LRRC47 – Leucine rich repeat containing 47, Canis lupus [F1PYM5]

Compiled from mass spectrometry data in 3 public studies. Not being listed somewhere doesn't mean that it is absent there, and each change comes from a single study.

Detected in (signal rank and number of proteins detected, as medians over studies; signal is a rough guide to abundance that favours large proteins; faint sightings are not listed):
- mammary tumor; #460 of 2000 (1 study)
- SI-6 cells (Canis lupus familiaris with Influenza A virus); #620 of 1300 (1 study)
- MDCK cells (Canis lupus familiaris with Influenza A virus); #650 of 1300 (1 study)
- endothelial colony-forming cells; #2900 of 7200 (1 study)